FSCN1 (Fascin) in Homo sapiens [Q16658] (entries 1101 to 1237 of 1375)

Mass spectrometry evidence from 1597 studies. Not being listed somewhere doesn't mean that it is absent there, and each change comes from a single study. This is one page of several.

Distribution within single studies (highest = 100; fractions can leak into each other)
- MKN cells 100, NUGC cells 69, HFE cells 31
- CAL-33 cells 100, SK-N-AS cells 98, HEK293T cells 7, Jurkat cells 1
- stromal vascular fraction 100, white adipose tissue 48, adipocytes 4
- RPE1 cells 100, U2OS cells 99, HCT116 cells 57, HEK293T cells 9
- HuH-6 cells 100, SNU-182 cells 82, PH5CH hepatocytes 34, HepG2 cells 33, down to HuH-1 cells 1
- K562 cells 100, NCI-H2030 cells 91, A431 cells 87, NCI-H1975 cells 79, down to Jurkat cells 1
- SW1990 cells 100, AsPC-1 cells 82, PANC-1 cells 51, HPAC cells 41, down to MIA PaCa-2 cells 5
- K562 cells 100, A549 cells 63, U2OS cells 60, RKO cells 55, down to Jurkat cells 1
- Huh-6 cells 100, SNU-182 cells 81, PH5CH cells 33, HepG2 cells 33, down to HuH-1 cells 1
- NCI-H1975 cells culture medium 100, NCI-H23 cells culture medium 67, NCI-H1437 cells culture medium 15
- astrocytes 100, GIN31 cells 74, GIN8 cells 62, GIN28 cells 34
- astrocytes membranes 100, GIN8 cells membranes 98, GIN31 cells membranes 77, GIN28 cells membranes 45
- SK-OV-3 cells 100, JHOC-5 cells 83, CaOV3 cells 55, KURAMOCHI cells 48, down to IGROV1 cells 13
- red blood cells 100, reticulocytes 57, bone marrow reticulocytes 29
- gastric tumor tissue immune cells 100, gastric tumor stroma 67, gastric tumor tissue 25
- K562 cells 100, MOLM-16 cells 71, NOMO-1 cells 6
- MCF10A cells 100, BT-549 cells 26, MDA-MB-231 cells 6
- fractions of MDA-MB-231 cells: large extracellular vesicles 100, motile vesicles 60, blebbisomes 42, small extracellular vesicles 36

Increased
- actinomycin D + nutlin-3a vs untreated [human A549 lung carcinoma cells (lysate)]: 2.3× (n=3)
- doxycycline-induced EWSR1-FLI1 knockdown vs untreated [human A673 Ewing sarcoma cells with doxycycline-inducible EWSR1-FLI1 shRNA]: 1.6× (n=3)
- adrenocortical tumour vs normal adrenal tissue [adrenal gland tissue from children]: 1.7× (n=32)
- TGS1 knockdown vs control shRNA [human acute myeloid leukaemia cells]: 1.7× (n=3)
- second-passage xenograft vs primary sample [FACS-purified hCD45+ hCD33+ leukemic blasts from acute myeloid leukemia]: 2.8× (n=5)
- EBV infection (4 days) vs uninfected [primary B cells isolated from human peripheral blood and cultured]: 2× (n=3)
- EBV infection (7 days) vs uninfected [primary B cells isolated from human peripheral blood and cultured]: 9.4× (n=3)
- EBV infection (14 days) vs uninfected [primary B cells isolated from human peripheral blood and cultured]: 23× (n=3)
- EBV infection (28 days) vs uninfected [primary B cells isolated from human peripheral blood and cultured]: 24× (n=3)
- oral squamous cell carcinoma vs normal-looking adjacent mucosa [buccal mucosa tissue of human patients]: 13× (n=4)
- SARS-CoV-2 infection (24 h) vs mock [human Calu-3 cells]: 1.4× (n=3)
- tazemetostat vs DMSO, wild-type HIV-1 infection [human CD4+ T cells infected in vitro with wild-type HIV-1]: 2× (n=6)
- anti-CD3/CD28 activation with IL-2 (24 h) vs unstimulated [human CD8+ T cells isolated from peripheral blood]: quantified only in CD8 24 h (n=3)
- day 25 vs day 0 of differentiation [human cerebral organoids derived from stem cells]: 1.4× (n=4)
- day 43 vs day 0 of differentiation [human cerebral organoids derived from stem cells]: 1.8× (n=4)
- day 70 vs day 0 of differentiation [human cerebral organoids derived from stem cells]: 2.3× (n=4)
- day 120 vs day 0 of differentiation [human cerebral organoids derived from stem cells]: 2.4× (n=4)
- subarachnoid hemorrhage vs control [cerebrospinal fluid from human patients]: 1.3× (n=4)
- 48 h after BCR stimulation vs before stimulation [primary chronic lymphocytic leukemia B cells from peripheral blood of patients, cultured ex vivo]: quantified only in 48 h (n=6)
- colorectal cancer vs adenoma [colorectal carcinoma tissue vs colorectal adenoma tissue]: 1.8× (n=30)
- neurons vs neural progenitor cells [cortical neurons differentiated from human induced pluripotent stem cells vs neural progenitor cells differentiated from human induced pluripotent stem cells]: 2.2× (n=6)
- cortical organoids (IDMA medium) vs undifferentiated iPSCs [10-week cortical organoids differentiated from human induced pluripotent stem cells vs human induced pluripotent stem cells (UCLiOO017-A-1 line)]: 3.5× (n=3)
- cortical organoids (BrainPhys medium) vs undifferentiated iPSCs [10-week cortical organoids differentiated from human induced pluripotent stem cells vs human induced pluripotent stem cells (UCLiOO017-A-1 line)]: 3.6× (n=3)
- Plasmax vs DMEM culture medium [human CRL-1620 brain cancer cells]: 2.5× (n=3)
- Plasmax vs EMEM culture medium [human CRL-1620 brain cancer cells]: 3× (n=3)
- 14 days of differentiation (PBS) vs undifferentiated [human neural stem cells differentiated in culture for 14 days vs human neural stem cells in culture]: 1.7× (n=3)
- embryoid bodies vs iPSCs [embryoid bodies differentiated from human hi12 iPSCs vs human hi12 induced pluripotent stem cells]: 1.7× (n=3)
- doxycycline-induced EWSR1-FLI1 knockdown vs untreated [human EW-7 Ewing sarcoma cells with doxycycline-inducible EWSR1-FLI1 shRNA]: 1.6× (n=3)
- p53 signature vs FOXJ1-negative epithelium [laser-microdissected epithelial cells from human fallopian tube lesions and high-grade serous carcinoma]: 1.9× (n=5)
- gefitinib-resistant HCC827/GR vs parental HCC827 [human HCC827 lung adenocarcinoma cells]: 3.5× (n=3)
- non-peripartum cardiomyopathy vs healthy donors [left ventricular myocardium of adult women]: 1.5× (n=4)
- MVO26630 (AEP inhibitor, 24 h) vs untreated [human HEK293 cells]: 1.5× (n=3)
- TSPAN2 overexpression vs CD63 overexpression [extracellular vesicles from human HEK-293T cells]: 1.6× (n=3)
- DMAC1 knockout vs wild type [human HEK293T cells]: 1.5× (n=3)
- NDUFA8 knockout vs wild type [human HEK293T cells]: 1.7× (n=3)
- NDUFB10 knockout vs wild type [human HEK293T cells]: 2× (n=3)
- MG132 vs DMSO in cysteine-free medium [human HEK293T cells]: 1.9× (n=4)
- 14 days on 3D PDMS scaffolds vs day 0 [CD34-positive hematopoietic stem cells from mobilized peripheral blood of healthy donors, expanded in vitro]: 1.5× (n=4)
- HNF4A DNA-binding domain deletion vs wild type, at day 9 [hepatic progenitor cells (day 9 of differentiation) derived from human embryonic stem cells]: 1.9× (n=4)
- HNF4A SUMO consensus motif mutant (K365R, D367A) vs wild type, at day 9 [hepatic progenitor cells (day 9 of differentiation) derived from human embryonic stem cells]: 1.6× (n=4)
- JMJD5 knockout vs wild type [human HepG2 cells]: 1.6× (n=3)
- venetoclax-azacitidine resistant subline vs parental [human HL-60 acute myeloid leukemia cells]: quantified only in resistant (n=4)
- sodium butyrate (0.5 mM, 5 days) vs undifferentiated [human HL-60 clone 15 cells]: 4× (n=4)
- sodium butyrate plus IL-5 (5 days) vs undifferentiated [human HL-60 clone 15 cells]: 6.6× (n=4)
- Ngn2-induced neurons (18 days) vs hiPSCs [human hiPSC-derived Ngn2-induced neurons vs human hiPSCs]: 2.8× (n=2)
- day 8 vs day 0 of neuronal differentiation [H9 human embryonic stem cells differentiating into induced neurons by NGN2 induction]: 1.7× (n=2)
- day 10 vs day 0 of neuronal differentiation [H9 human embryonic stem cells differentiating into induced neurons by NGN2 induction]: 2.4× (n=2)
- day 12 vs day 0 of neuronal differentiation [H9 human embryonic stem cells differentiating into induced neurons by NGN2 induction]: 2.3× (n=2)
- 9 days of differentiation vs undifferentiated iPSCs [human iPSC-derived NGN2-induced glial-free excitatory neurons (igNeurons) differentiated from iPSCs]: 5.7× (n=3)
- day 40 neurons vs undifferentiated iPSCs [human iPSC-derived NGN2-induced glial-free excitatory neurons (igNeurons) differentiated from iPSCs]: 5.2× (n=3)
- day 7 of neuronal induction vs undifferentiated iPSCs [human iPSC-derived cells carrying doxycycline-inducible NGN2, cultured feeder-free]: 2.1× (n=3)
- day 14 of neuronal induction vs undifferentiated iPSCs [human iPSC-derived cells carrying doxycycline-inducible NGN2, cultured feeder-free]: 1.5× (n=3)
- aneurysm tissue without thrombus vs control aorta [infrarenal abdominal aorta tissue from human adults]: 1.8× (n=5)
- lesional vs non-lesional skin of psoriasis patients [laser-microdissected inner epidermis (excluding stratum corneum) of human skin biopsies]: 1.9× (n=8)
- lesional psoriasis skin vs healthy control skin [laser-microdissected inner epidermis (excluding stratum corneum) of human skin biopsies]: 2.4× (n=8)
- iPSC-derived endothelial cells (day 21) vs undifferentiated iPSCs [human iPSC-derived endothelial cells vs human induced pluripotent stem cells]: 2.7× (n=3)
- IFNγ plus LPS (48 h) vs untreated [macrophages differentiated from human induced pluripotent stem cells]: 2.6× (n=3)
- IFNγ plus LPS vs IL-4 (48 h) [macrophages differentiated from human induced pluripotent stem cells]: 3× (n=3)
- day 3 of neuronal differentiation vs undifferentiated iPSCs [human KOLF2.1J iPSCs differentiated into neurons in culture]: 1.5× (n=5)
- day 7 of neuronal differentiation vs undifferentiated iPSCs [human KOLF2.1J iPSCs differentiated into neurons in culture]: 2.7× (n=5)
- day 10 of neuronal differentiation vs undifferentiated iPSCs [human KOLF2.1J iPSCs differentiated into neurons in culture]: 3.4× (n=5)
- day 14 of neuronal differentiation vs undifferentiated iPSCs [human KOLF2.1J iPSCs differentiated into neurons in culture]: 3.5× (n=5); this study has 2 more such comparisons
- day 1 vs day 0 of doxycycline-induced NGN3 differentiation [human NGN3-inducible iPSC-derived neurons (NGN3m line) differentiated in culture]: 1.7× (n=3)
- day 3 vs day 0 of doxycycline-induced NGN3 differentiation [human NGN3-inducible iPSC-derived neurons (NGN3m line) differentiated in culture]: 3.1× (n=3)
- day 5 vs day 0 of doxycycline-induced NGN3 differentiation [human NGN3-inducible iPSC-derived neurons (NGN3m line) differentiated in culture]: 4× (n=3)
- day 4 of differentiation vs day 0 iPSCs [human Ff-I01 iPSCs differentiated into hepatocyte-like cells in 2D culture]: 2.9× (n=2)
- day 7 of differentiation vs day 0 iPSCs [human Ff-I01 iPSCs differentiated into hepatocyte-like cells in 2D culture]: 1.4× (n=3)
- erdafitinib-resistant vs parental [human JMSU1 bladder cancer cells]: 9.7× (n=3)
- chronic BRAF-inhibitor resistant vs parental, both DMSO-treated [human K029A melanoma cells]: 18× (n=3)
- MYLIP knockdown vs non-targeting control [lysosomes isolated by Lyso-IP from human K562 CRISPRi cells (total lysosomal extract)]: 1.5× (n=3)
- polyomavirus BK nephropathy vs stable graft function control [formalin-fixed paraffin-embedded kidney transplant biopsies from patients]: 3.4× (n=5, technical repeats)
- day 15 of differentiation vs day 0, wild type [human LUHMES cells differentiated towards neurons in culture]: 3.2× (n=3)
- CL1-5 cell line vs CL1-0 cell line [membrane proteins from human lung adenocarcinoma cell lines]: 2.9× (n=3)
- squamous cell carcinoma vs adenocarcinoma [early-stage non-small cell lung cancer tumours]: 1.7× (n=32)
- squamous cell carcinoma vs adenocarcinoma [primary non-small cell lung tumours from patients]: 2.9× (n=24)
- classical Hodgkin lymphoma cells vs germinal centre B cells [laser-microdissected cells from FFPE lymph node tissue of a patient with composite lymphoma]: 4× (n=4, technical repeats)
- classical Hodgkin lymphoma cells vs small lymphocytic lymphoma cells [laser-microdissected cells from FFPE lymph node tissue of a patient with composite lymphoma]: 6.1× (n=4, technical repeats)
- M2 macrophages vs monocytes [monocyte-derived myeloid cells from healthy human blood donors vs monocytes from healthy human blood donors]: 3.8× (n=3)
- palbociclib (7 days) vs DMSO, in serum-containing medium [human MDA-MB-231 breast cancer cells]: 1.6× (n=2)
- palbociclib (7 days) vs DMSO, serum-free medium for the last 24 h [human MDA-MB-231 breast cancer cells]: 1.5× (n=3)
- wild-type CXCR4 overexpression vs control [human MDA-MB-231 breast cancer cells]: 4.3× (n=3)
- differentiation time point 10 vs time point 1 [human iPSC-derived patterned motor neurons]: 2.2× (n=2)
- day 21 neural stem cells vs day 0 iPSCs [3D neural stem cell spheroids derived from human SBAD2 iPSCs by neural induction vs human SBAD2 induced pluripotent stem cells]: 1.8× (n=5)
- DOT1L inhibitor plus EZH2 inhibitor vs DMSO [human OCI-Ly8 diffuse large B cell lymphoma cells]: quantified only in Combination (n=4)
- acinar cell carcinoma vs normal [formalin-fixed paraffin-embedded pancreas tissue from people]: 3× (n=9)
- pancreatoblastoma vs normal [formalin-fixed paraffin-embedded pancreas tissue from people]: 8.6× (n=9)
- pancreatic ductal adenocarcinoma vs normal [formalin-fixed paraffin-embedded pancreas tissue from people]: 9.9× (n=9)
- PC3 prostate cancer cells vs benign RWPE-1 cells, both in MEM [human PC3 prostate cancer cells vs human RWPE-1 benign prostate epithelial cells]: 11× (n=3)
- signet ring carcinoma cells vs non-cancerous epithelial cells [laser-microdissected cells from formalin-fixed prostate tissue of a patient with signet ring cell carcinoma]: 5.7× (n=3)
- STAU1 knockdown vs control [human RD embryonal rhabdomyosarcoma cells]: 1.7× (n=3)
- KSFM vs MEM culture medium in RWPE-1 cells [human RWPE-1 benign prostate epithelial cells]: 1.6× (n=3)
- 3D culture vs 2D culture [human SK-HEP-1 hepatocellular carcinoma cells]: 1.7× (n=4)
- 4 days vs 0 min of differentiation [human pluripotent stem cells differentiating into cerebral organoids]: 1.7× (n=4)
- 8 days vs 0 min of differentiation [human pluripotent stem cells differentiating into cerebral organoids]: 2.4× (n=4)
- hypoxia vs normoxia, both at pH 6.4 [human SW1222 colorectal cancer cells]: 3.5× (n=3)
- SW620 vs SW480 cells [human SW620 colorectal adenocarcinoma cells vs human SW480 colorectal adenocarcinoma cells]: 1.4× (n=3)
- LPS (100 ng/ml, 24 h) vs untreated [human THP-1 monocytic cells]: 2.1× (n=3)
- Semliki Forest virus infection vs mock [human THP-1 cells]: 1.8× (n=4)
- PMA (24 h) vs untreated, in CAPN2 knockout cells [human CAPN2-knockout THP-1 cells]: 1.7× (n=4)
- H2O2 (5 min) vs untreated [chromatin fraction of human U2OS cells]: 1.5× (n=4)

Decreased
- 22Rv1 prostate cancer cells vs benign RWPE-1 cells, both in MEM [human 22Rv1 prostate cancer cells vs human RWPE-1 benign prostate epithelial cells]: 8.1× (n=3)
- dBET6-resistant vs parental [human A1847 ovarian cancer cells]: 7.1× (n=4)
- thalidomide-degrader-resistant vs parental [human A1847 ovarian cancer cells]: 4.4× (n=4)
- about 31-33 weeks vs about 20 weeks of gestation [albumin-depleted amniotic fluid from pregnant women]: 1.6× (n=7)
- term vs second trimester gestation [extracellular vesicles isolated from human amniotic fluid]: 2.2× (n=6)
- SARS-CoV-2 infection vs mock [primary human brain astrocytes cultured from healthy cortical tissue]: 1.3× (n=3)
- HIV-1 and SARS-CoV-2 co-infection vs mock [primary human brain astrocytes cultured from healthy cortical tissue]: 1.6× (n=3)
- COVID-19 patients vs healthy controls [high-abundance-protein-depleted serum from adult humans]: 1.4× (n=7)
- adipogenic differentiation (14 days) vs undifferentiated [human bone marrow-derived mesenchymal stromal cells expanded in culture]: 1.9× (n=5)
- trastuzumab-resistant vs parental [human BT-474 breast cancer cells]: 3.1×
- BT-549 triple-negative breast cancer cells vs non-tumorigenic MCF-10A cells [human BT-549 breast cancer cells vs human MCF-10A breast epithelial cells]: 3.7× (n=9)
- 3D culture vs 2D culture [human C3A hepatocellular carcinoma cells]: 1.5× (n=3)
- ERRα shRNA knockdown vs control shRNA [human Caki-1 clear cell renal carcinoma cells]: 2.7× (n=3)
- iTreg vs Th0 polarization, both at 5 days [human CD4+ T cells isolated from blood and cultured in vitro]: 1.4× (n=3)
- TWS119 (7 µmol/L) vs DMSO [chronically stimulated human primary CD8+ T cells expanded in culture]: 2.5× (n=3)
- doxycycline-induced EWSR1-ERG knockdown vs untreated [human CHLA-25 Ewing sarcoma cells with doxycycline-inducible EWSR1-ERG shRNA]: 1.9× (n=3)
- differentiated cells vs stem cells [differentiated epithelial cells of human colon organoids grown in vitro vs stem cells of human colon organoids grown in vitro]: 5.1× (n=3)
- goblet cells vs stem cells [goblet cells of human colon organoids grown in vitro vs stem cells of human colon organoids grown in vitro]: 1.7× (n=3)
- 60 days of differentiation vs undifferentiated stem cells [human neocortex-derived neuroepithelial stem cell cultures]: 1.6× (n=3)